## DLAT, Acetyltransferase component of pyruvate dehydrogenase complex in Felis catus

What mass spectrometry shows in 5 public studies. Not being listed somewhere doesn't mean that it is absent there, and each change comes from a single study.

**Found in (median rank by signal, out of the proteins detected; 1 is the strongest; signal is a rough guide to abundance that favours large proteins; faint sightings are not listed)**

* skeletal muscle: rank 150 of 2100 (1 study)
* renal medulla: rank 210 of 2400 (1 study)
* heart: rank 110 of 530 (1 study)
* brain: rank 190 of 1300 (1 study)
* oocytes: rank 320 of 3200 (1 study)
* renal cortex: rank 330 of 2600 (1 study)
* connective tissue: rank 600 of 1800 (1 study)